**Homo sapiens CEP70 (Centrosomal protein of 70 kDa)**

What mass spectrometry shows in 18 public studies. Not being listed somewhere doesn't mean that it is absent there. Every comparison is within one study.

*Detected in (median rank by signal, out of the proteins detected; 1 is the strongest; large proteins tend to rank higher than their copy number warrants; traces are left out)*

* sperm | no. 2000 of 3800 (4 studies, 1200 to 2600)
* heart left ventricle | no. 2800 of 5500 (1 study)
* LPS141 cells | no. 3500 of 8200 (1 study)
* A431 cells | no. 3500 of 7900 (1 study)
* SK-MEL-147 cells | no. 3800 of 8000 (1 study)
* NCI-H2030 cells | no. 4600 of 7900 (1 study)
* SK-MEL-2 cells | no. 4700 of 8000 (1 study)
* KCNR cells | no. 5700 of 8700 (1 study)
* MAST109 cells | no. 5800 of 8700 (1 study)
* Mast97 cells | no. 6100 of 8700 (1 study)

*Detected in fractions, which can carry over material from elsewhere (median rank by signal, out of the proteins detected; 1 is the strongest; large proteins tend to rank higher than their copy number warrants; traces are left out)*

* KE-37 cells, centrosomes | no. 710 of 3000 (1 study)

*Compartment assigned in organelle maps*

* mitochondrion (UniProt gives cytoplasm and cytoskeleton) | NCI-H2009 cells, NCI-H727 cells
* mitochondrial membrane (UniProt gives cytoplasm and cytoskeleton) | HCC827 cells, NCI-H322 cells
* centrosome | HEK293 cells

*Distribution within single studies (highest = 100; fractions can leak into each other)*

* Jurkat cells 100, KARPAS-45 cells 89, A3 cells 73, 697 cells 61, down to TMD5 cells 14

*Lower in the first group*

* gefitinib (48 h) vs untreated, both with control siRNA, in human A431 epidermoid carcinoma cells: 1.4-fold (n=3)
* ancestral SARS-CoV-2 (7 days) vs UV-inactivated ancestral virus, in human Calu-3 lung adenocarcinoma cells: 1.3-fold (n=3)
* alpha variant SARS-CoV-2 (7 days) vs not infected, in human Calu-3 lung adenocarcinoma cells: 1.3-fold (n=3)
* day 2 vs day 0 of neuronal differentiation, in H9 human embryonic stem cells differentiating into induced neurons by NGN2 induction: 2-fold (n=2)
* day 4 vs day 0 of neuronal differentiation, in H9 human embryonic stem cells differentiating into induced neurons by NGN2 induction: 3.1-fold (n=2)
* day 6 vs day 0 of neuronal differentiation, in H9 human embryonic stem cells differentiating into induced neurons by NGN2 induction: 2.5-fold (n=2)
* day 8 vs day 0 of neuronal differentiation, in H9 human embryonic stem cells differentiating into induced neurons by NGN2 induction: 3.2-fold (n=2); this study has 2 more such comparisons
* compound T (48 h) vs DMSO, in human NCI-H660 cells: 2.5-fold (n=3)

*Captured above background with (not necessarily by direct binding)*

* IL-12alpha co-IP vs empty vector, both UV-irradiated, in co-immunoprecipitates from transfected human cells: 5.2-fold (n=3)
* IL-23alpha co-IP vs empty vector, both UV-irradiated, in co-immunoprecipitates from transfected human cells: 4.6-fold (n=3)
* CEP70 CC1-2 fragment pull-down vs RAF1 control pull-down, in anti-FLAG pull-downs from human HEK293T cells transfected with N-terminal Strep-Flag-tagged constructs: 980-fold (n=6)
* ALMS1-sfGFP pull-down vs untagged control pull-down, in anti-GFP pull-downs from human HEK293T cells: 73-fold (n=7)